# 2',3'-Cyclic GMP

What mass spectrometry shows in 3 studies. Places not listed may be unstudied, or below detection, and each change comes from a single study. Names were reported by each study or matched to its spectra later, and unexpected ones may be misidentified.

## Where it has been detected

* stomach contents (Mus musculus): 1 study
* cecal contents (Mus musculus): 1 study
* colon contents (Mus musculus): 1 study
* rumen fluid (Ovis aries): 1 study
* fruit (Phoenix dactylifera): 1 study

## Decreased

* amoxicillin vs vehicle — luminal contents of the cecum of C57BL/6 mice — 19× (n=6)